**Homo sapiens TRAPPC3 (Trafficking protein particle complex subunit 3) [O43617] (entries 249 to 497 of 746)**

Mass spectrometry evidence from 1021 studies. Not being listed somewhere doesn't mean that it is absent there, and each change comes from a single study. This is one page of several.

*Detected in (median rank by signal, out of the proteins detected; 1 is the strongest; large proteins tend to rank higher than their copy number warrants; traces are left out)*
• fibroblasts — rank 2000 of 5700 (4 studies, 1200 to 4500)
• pericytes (Homo sapiens with Human immunodeficiency virus 1 with Severe acute respiratory syndrome coronavirus 2) — rank 2100 of 6500 (1 study)
• bone marrow mesenchymal stem cells — rank 1600 of 4000 (3 studies, 890 to 3700)
• trophoblast stem cells — rank 1900 of 5200 (2 studies, 1200 to 2500)
• pancreatic duct-like organoids — rank 1900 of 5200 (2 studies, 1600 to 2100)
• mature monocyte-derived dendritic cells (Homo sapiens with human herpesvirus 2) — rank 1600 of 3800 (1 study)
• 1321N1 cells — rank 2700 of 11000 (1 study)
• MelJuSo cells — rank 2100 of 6700 (1 study)
• EA.hy926 cells — rank 2300 of 7900 (2 studies, 1900 to 2800)
• cancer-associated fibroblasts — rank 2100 of 6700 (2 studies, 1500 to 2800)
• UM-UC-3 cells — rank 1900 of 5200 (1 study)
• small airway — rank 1300 of 2600 (1 study)
• monocyte-derived mature dendritic cells (Homo sapiens with Human alphaherpesvirus 1) — rank 1600 of 3900 (1 study)
• induced regulatory T cells — rank 1500 of 3500 (1 study)
• THP-1 cells (Homo sapiens with Mycobacterium marinum) — rank 1400 of 3100 (1 study)
• hTERT RPE-1 cells — rank 2300 of 7800 (2 studies, 1100 to 3500)
• astrocytes — rank 1700 of 4000 (3 studies, 1500 to 3400)
• pericytes (Homo sapiens with Severe acute respiratory syndrome coronavirus 2) — rank 2100 of 6500 (1 study)
• Flp-In T-REx 293 cells — rank 2400 of 8300 (1 study)
• OCI-AML5 cells — rank 2000 of 5900 (1 study)
• cardiac organoids — rank 2100 of 6600 (1 study)
• LNCaP cells — rank 2100 of 6300 (5 studies, 1200 to 2800)
• oral squamous cell carcinoma — rank 1800 of 4600 (1 study)
• RPMI-8226 cells — rank 2100 of 6200 (2 studies, 1900 to 2300)
• SEM cells — rank 2400 of 8100 (1 study)
• skin fibroblasts — rank 1800 of 4500 (4 studies, 1000 to 2300)
• KM12SM cells — rank 2200 of 6700 (1 study)
• esophageal epithelium — rank 1300 of 2500 (1 study)
• LS174T cells — rank 1800 of 4700 (2 studies, 1800 to 1900)
• KM12C cells — rank 2200 of 6800 (1 study)
• OVCAR-3 cells — rank 2500 of 8700 (2 studies, 1400 to 3600)
• skin tumor — rank 2200 of 6500 (1 study)
• bone marrow stromal stem cells — rank 1600 of 3700 (1 study)
• ReN-derived astrocytes — rank 1300 of 2300 (1 study)
• HPNE cells — rank 1900 of 4900 (1 study)
• TT cells — rank 2400 of 8100 (1 study)
• P12-ICHIKAWA cells — rank 1600 of 3300 (1 study)
• H4 neuroglioma cells — rank 1600 of 3500 (1 study)
• pancreatic cancer cells — rank 2300 of 7000 (2 studies, 1800 to 2800)
• 786-O cells — rank 1300 of 2200 (1 study)
• U251 cells — rank 2000 of 5400 (3 studies, 1900 to 2500)
• lung — rank 1900 of 4700 (7 studies, 640 to 3100)
• induced hepatocytes — rank 2100 of 5900 (1 study)
• cardiac fibroblasts — rank 1700 of 3900 (1 study)
• colorectal tumor — rank 2100 of 6100 (3 studies, 1800 to 2800)
• SW1463 cells — rank 2500 of 8600 (1 study)
• NALM-6 cells — rank 2500 of 8100 (1 study)
• adipocytes — rank 1700 of 3700 (2 studies, 1300 to 2000)
• medulloblastoma — rank 2400 of 7700 (2 studies, 1500 to 3300)
• BJ fibroblasts — rank 1400 of 2500 (1 study)
• AML cells — rank 2100 of 5800 (4 studies, 1300 to 3600)
• left ventricle myocardium — rank 1500 of 2800 (1 study)
• ML-2 cells — rank 2100 of 5800 (1 study)
• monocyte-derived mature dendritic cells (Homo sapiens with Human alphaherpesvirus 2) — rank 1700 of 3900 (1 study)
• neutrophils — rank 1500 of 3100 (4 studies, 1300 to 1900)
• perirhinal cortex — rank 1900 of 4900 (1 study)
• activated CD4+ T cells — rank 1600 of 3400 (1 study)
• SD-1 cells — rank 2100 of 5700 (1 study)
• K029A cells — rank 2200 of 6600 (1 study)
• SU-DIPGXIII cells — rank 1400 of 2600 (1 study)
• MCF-7 cells — rank 2100 of 5900 (23 studies, middle half 1500 to 2400)
• MIA PaCa-2 cells — rank 2200 of 6100 (8 studies, middle half 1800 to 2900)
• trophectoderm stem cells — rank 1500 of 3000 (1 study)
• myocardium — rank 1500 of 2800 (1 study)
• ovarian tumor — rank 2400 of 7300 (3 studies, 1900 to 2900)
• SIG-M5 cells — rank 2100 of 5800 (1 study)
• SH-SY5Y cells — rank 2400 of 7500 (13 studies, middle half 2000 to 3000)
• H9 embryonic stem cells — rank 1900 of 4600 (1 study)
• CD4+CCR6+ T cells — rank 2000 of 5000 (1 study)
• PLB-985 cells — rank 2100 of 5900 (1 study)
• neuroepithelial stem cells — rank 1600 of 3200 (1 study)
• BT-549 cells — rank 2100 of 5900 (4 studies, 1800 to 3700)
• T47D cells — rank 1900 of 4800 (7 studies, 1200 to 2600)
• HGEK-16 gingival keratinocytes — rank 1600 of 3100 (1 study)
• induced pluripotent stem cells — rank 2500 of 7700 (13 studies, middle half 1900 to 2900)
• prefrontal cortex — rank 2600 of 8500 (1 study)
• Hs 766T cells — rank 1500 of 2700 (1 study)
• HaCaT cells — rank 2600 of 8400 (3 studies, 1700 to 4400)
• Huh7 cells — rank 2400 of 7400 (9 studies, middle half 1600 to 2900)
• RD cells — rank 2500 of 7700 (2 studies, 2200 to 2800)
• C1R cells — rank 1300 of 2200 (1 study)
• NT2-D1 cells — rank 2000 of 4800 (1 study)
• HPDE cells — rank 1400 of 2500 (1 study)
• endothelial cells — rank 1900 of 4300 (1 study)
• HUVEC-CS cells — rank 2200 of 5900 (1 study)
• KG-1 cells — rank 2200 of 6000 (1 study)
• MOLM-13 cells — rank 2500 of 7600 (2 studies, 2200 to 2800)
• MOLT-16 cells — rank 1700 of 3400 (1 study)
• T-ALL cells — rank 2500 of 7500 (1 study)
• A549-ACE2 cells — rank 2200 of 5700 (3 studies, 2000 to 2700)
• WPMY-1 cells — rank 1600 of 3100 (1 study)
• adipose tissue mast cells — rank 1600 of 3000 (1 study)
• H4 cells — rank 2100 of 5100 (1 study)
• imBMEP-A cells — rank 1700 of 3500 (1 study)
• A375 cells — rank 2300 of 6000 (12 studies, middle half 2000 to 2800)
• HPAF-II cells — rank 1700 of 3400 (2 studies, 1000 to 2400)
• patient-derived glioblastoma cells — rank 1900 of 4100 (1 study)
• DLD-1 cells — rank 1900 of 4200 (8 studies, middle half 1800 to 2300)
• granulosa cells — rank 2000 of 4600 (3 studies, 1800 to 2700)
• BT-20 cells — rank 2300 of 6000 (2 studies, 1600 to 2900)
• GSC456 glioblastoma stem cells — rank 2400 of 7000 (1 study)
• lentoid bodies — rank 2700 of 8700 (1 study)
• HCT116 cells — rank 2200 of 5800 (27 studies, middle half 1700 to 2600)
• CD4+ T cells — rank 2600 of 7700 (3 studies, 1800 to 2700)
• WM239A cells — rank 2500 of 7200 (1 study)
• NCI-H1568 cells — rank 2500 of 7200 (1 study)
• HCC1937 cells — rank 1900 of 4100 (1 study)
• KARPAS-45 cells — rank 1700 of 3400 (1 study)
• ovarian clear cell carcinoma cells — rank 2300 of 6100 (1 study)
• KG-1a cells — rank 2300 of 6000 (1 study)
• cultured breast cell line — rank 2500 of 6900 (1 study)
• skull bone marrow — rank 1900 of 4300 (1 study)
• LNCaP AI cells — rank 2400 of 6700 (1 study)
• cortical organoids — rank 2100 of 4900 (4 studies, 1400 to 2900)
• head and neck squamous cell carcinoma tumor — rank 2800 of 9200 (1 study)
• dermal fibroblasts — rank 2200 of 5300 (8 studies, middle half 1500 to 2800)
• CCRF-CEM cells — rank 1800 of 3600 (1 study)
• SK-BR-3 cells — rank 2200 of 5600 (3 studies, 1900 to 2600)
• valve interstitial cells — rank 2600 of 7600 (1 study)
• colon submucosa/wall — rank 1600 of 3000 (1 study)
• SUM159PT cells — rank 2200 of 5600 (5 studies, 1300 to 3000)
• MM6 cells — rank 2300 of 5900 (1 study)
• skeletal muscle — rank 1900 of 4200 (5 studies, 1400 to 2500)
• SUP-T1 cells — rank 1600 of 2700 (2 studies, 1500 to 1600)
• iPSC-derived neurons — rank 2500 of 6800 (4 studies, 1200 to 2900)
• ECRF24 cells — rank 1700 of 3300 (1 study)
• EOL-1 cells — rank 2300 of 5900 (1 study)
• LUHMES cells — rank 2100 of 4700 (2 studies, 1600 to 2600)
• OCI-AML3 cells — rank 2000 of 4300 (3 studies, 1700 to 2200)
• Capan-2 cells — rank 1800 of 3700 (2 studies, 1600 to 2100)
• esophagus — rank 2300 of 5800 (3 studies, 2100 to 2300)
• H1792 cells — rank 1600 of 2900 (1 study)
• fibroblastic foci — rank 1600 of 2700 (1 study)
• testis — rank 2300 of 5700 (1 study)
• retinal pigment epithelium — rank 2600 of 7100 (1 study)
• U937 cells — rank 2200 of 5400 (6 studies, 1300 to 3200)
• liver sinusoidal endothelial cells — rank 2500 of 6800 (1 study)
• BJ-5ta cells — rank 2400 of 6400 (1 study)
• hippocampal graft (Homo sapiens with Mus musculus) — rank 2700 of 7600 (1 study)
• HEL92.1.7 cells — rank 2300 of 5800 (1 study)
• entorhinal cortex — rank 2100 of 4800 (1 study)
• NBL-S cells — rank 1900 of 3900 (1 study)
• SK-HEP-1 cells — rank 1800 of 3600 (1 study)
• HepG2 cells — rank 2500 of 6400 (18 studies, middle half 1800 to 2900)
• iPSC-derived cardiomyocytes — rank 2400 of 6400 (4 studies, 1400 to 4300)
• iPSC-derived myoblasts — rank 2300 of 5700 (1 study)
• OCI-AML2 cells — rank 2200 of 5200 (2 studies)
• LS180 cells — rank 3200 of 11000 (1 study)
• THP-1 cells — rank 2300 of 5500 (14 studies, middle half 1400 to 2900)
• UT-7 cells — rank 2400 of 5900 (1 study)
• T-REx-293 cells — rank 2600 of 7100 (2 studies, 2100 to 3000)
• NCI-H2030 cells — rank 2300 of 5600 (2 studies, 1800 to 2800)
• stem cell-derived cerebral organoids — rank 2300 of 5600 (1 study)
• peripheral blood leukemia cells — rank 2300 of 5600 (3 studies, 2200 to 2900)
• circulating osteoprogenitor cells — rank 1600 of 2900 (1 study)
• HPB-ALL cells — rank 1800 of 3200 (1 study)
• A549-ACE2 cells (Homo sapiens with Severe acute respiratory syndrome coronavirus 2) — rank 2300 of 5700 (3 studies, 2200 to 2900)
• luminal progenitor cells — rank 2400 of 5800 (1 study)
• hematopoietic stem cells — rank 1800 of 3500 (1 study)
• tonsil — rank 2200 of 5000 (1 study)
• MDA-MB-231 cells — rank 2300 of 5300 (26 studies, middle half 1900 to 2800)
• SNU-C5 cells (Homo sapiens with Escherichia coli) — rank 3000 of 9100 (1 study)
• Huh7 xenograft tumor (Homo sapiens with Mus musculus) — rank 2100 of 4400 (1 study)
• LGG275 astrocytoma cells — rank 2300 of 5300 (1 study)
• Burkitt lymphoma tumor — rank 2200 of 4900 (1 study)
• myoblasts (Homo sapiens with Zika virus) — rank 1800 of 3300 (1 study)
• skin — rank 2200 of 4700 (5 studies, 1800 to 3100)
• tumor-associated macrophages — rank 2200 of 4700 (2 studies, 1500 to 2800)
• PEER cells — rank 1800 of 3400 (1 study)
• Calu-3 cells — rank 2700 of 7400 (2 studies, 2100 to 3400)
• TEX cells — rank 2600 of 6800 (1 study)
• A549 cells (Homo sapiens with Influenza B virus) — rank 2300 of 5300 (1 study)
• BT-474 cells — rank 2400 of 5800 (4 studies, 1600 to 2800)
• HSB-2 cells — rank 1800 of 3300 (1 study)
• cultured adipocytes — rank 2500 of 6000 (1 study)
• Calu-3 cells (Homo sapiens with Severe acute respiratory syndrome coronavirus 2) — rank 2800 of 7400 (3 studies, 2000 to 2900)
• A673 cells — rank 2500 of 5900 (2 studies, 1600 to 3300)
• ALL-SIL cells — rank 1800 of 3300 (1 study)
• tumor interstitial fluid — rank 1500 of 2200 (1 study)
• bone marrow mesenchymal stromal cells — rank 2200 of 4800 (2 studies, 1600 to 2900)
• WaGa cells (Homo sapiens with Merkel cell polyomavirus) — rank 2100 of 4200 (1 study)
• GAMG cells — rank 2700 of 7000 (2 studies, 2600 to 2800)
• interventricular septum — rank 2400 of 5400 (1 study)
• liver — rank 2300 of 5000 (12 studies, middle half 2100 to 2400)
• hepatic stellate cells — rank 2600 of 6400 (1 study)
• A549 cells (Homo sapiens with Influenza A virus) — rank 2700 of 7100 (4 studies, 1300 to 3200)
• myoblasts — rank 1900 of 3400 (1 study)
• SNU-C5 cells — rank 2900 of 8000 (1 study)
• brain organoids (Homo sapiens with Oropouche virus) — rank 2300 of 5200 (1 study)
• skin mast cells — rank 1800 of 2900 (1 study)
• LN-229 cells — rank 1700 of 2900 (1 study)
• pericytes — rank 2600 of 6500 (1 study)
• temporal lobe — rank 2000 of 3800 (1 study)
• pancreatic tumor — rank 2900 of 7600 (3 studies, 1400 to 3600)
• hESC-derived organoids — rank 2800 of 7200 (1 study)
• premotor cortex — rank 2000 of 3700 (1 study)
• pancreatic stroma — rank 2400 of 5300 (1 study)
• HT-1080 cells — rank 2300 of 5000 (5 studies, 1200 to 2800)
• tear fluid — rank 1800 of 3200 (2 studies, 1800 to 1900)
• RKO cells — rank 2500 of 5900 (7 studies, 610 to 3700)
• podocytes — rank 1600 of 2400 (1 study)
• Caki-1 cells — rank 1900 of 3400 (1 study)
• kidney — rank 2100 of 3900 (5 studies, 1200 to 3800)
• Kasumi-1 cells — rank 2200 of 4500 (3 studies, 1500 to 2600)
• intestinal organoid monolayers (Homo sapiens with microbial community) — rank 2600 of 6300 (1 study)
• pancreatic cancer cell lines — rank 2000 of 3500 (1 study)
• proximal tubular epithelial cells — rank 2600 of 6400 (1 study)
• PeTa cells — rank 2000 of 3700 (1 study)
• N/TERT keratinocytes — rank 2300 of 4700 (1 study)
• ME-1 cells — rank 2500 of 5800 (1 study)
• Huh7 cells (Homo sapiens with MERS coronavirus) — rank 2700 of 6900 (1 study)
• DAOY cells — rank 2600 of 5900 (2 studies, 1400 to 3700)
• cardiac microtissue — rank 1900 of 3300 (1 study)
• Mast97 cells — rank 3100 of 8700 (1 study)
• BxPC-3 cells — rank 1900 of 3400 (2 studies, 1800 to 2100)
• cerebellum — rank 2000 of 3700 (3 studies, 1400 to 2200)
• brainstem organoids — rank 1800 of 3000 (1 study)
• LOUCY cells — rank 2000 of 3600 (1 study)
• brain — rank 2400 of 5100 (3 studies, 1300 to 3600)
• 293T cells — rank 2900 of 7600 (1 study)
• iPSC-derived retinal pigment epithelium — rank 2900 of 7600 (1 study)
• skeletal muscle myotubes — rank 2000 of 3600 (1 study)
• SW1990 cells — rank 2800 of 7000 (1 study)
• embryonic stem cells — rank 2900 of 7200 (5 studies, 1800 to 3300)
• SCC61 cells — rank 1900 of 3300 (1 study)
• pancreatic β-like cell spheroids — rank 1600 of 2400 (1 study)
• NLF cells — rank 2000 of 3600 (1 study)
• Ishikawa cells — rank 2800 of 6800 (1 study)
• 293T cells (Homo sapiens with Severe acute respiratory syndrome coronavirus 2) — rank 2900 of 7600 (1 study)
• synovial fibroblasts — rank 2200 of 4100 (2 studies, 1100 to 3200)
• AML blasts — rank 2600 of 5800 (2 studies, 2400 to 2700)
• OE33 cells — rank 2300 of 4600 (2 studies, 2100 to 2500)
• JeKo-1 cells — rank 2500 of 5500 (1 study)
• enteroids — rank 2700 of 6300 (1 study)
• left ventricle — rank 2300 of 4700 (4 studies, 1600 to 3400)
• BE(2)-C cells — rank 2500 of 5400 (2 studies, 2200 to 2800)
• low-density neutrophils — rank 2000 of 3200 (1 study)
• mesenchymal stem cells — rank 2700 of 6300 (3 studies, 2200 to 3000)
• NB4 cells — rank 2400 of 4900 (2 studies, 2400 to 2500)
• synovial membrane — rank 2900 of 7000 (1 study)
• heart left ventricle — rank 2500 of 5500 (3 studies, 2000 to 2800)
• HPAC cells — rank 2700 of 6100 (1 study)
• ACH-3P cells — rank 1800 of 2600 (1 study)
• heart — rank 2300 of 4300 (2 studies, 1900 to 2600)
• C3A cells — rank 2000 of 3400 (1 study)
• liver spheroids — rank 2700 of 5900 (1 study)
• bone marrow mesenchymal progenitor cells — rank 2000 of 3500 (1 study)
• colorectal cancer organoids — rank 2800 of 6300 (2 studies, 2000 to 3600)
• stem cell-derived cardiomyocyte aggregates — rank 2200 of 4000 (1 study)